## SRPRA – SRP receptor subunit alpha, Chlorocebus sabaeus

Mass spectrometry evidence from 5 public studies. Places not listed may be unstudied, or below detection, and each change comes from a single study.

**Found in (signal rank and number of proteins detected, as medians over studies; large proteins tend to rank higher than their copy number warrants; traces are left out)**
- Vero E6 cells	no. 1400 of 5100 (2 studies, 1200 to 1600)
- Vero E6 cells (Chlorocebus sabaeus with Severe acute respiratory syndrome coronavirus 2)	no. 1500 of 4300 (4 studies, 1100 to 1800)
- COS-7 cells	no. 2500 of 7900 (1 study)